== NCU07562 60S ribosomal protein L43, Neurospora crassa ==

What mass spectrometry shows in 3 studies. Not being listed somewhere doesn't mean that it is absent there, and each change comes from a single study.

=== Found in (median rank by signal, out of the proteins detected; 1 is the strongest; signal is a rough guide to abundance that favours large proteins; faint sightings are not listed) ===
  cultured cells  rank 410 of 3200 (2 studies, 170 to 640)
  mycelium  rank 1100 of 3600 (1 study)
  conidia  rank 1300 of 3600 (1 study)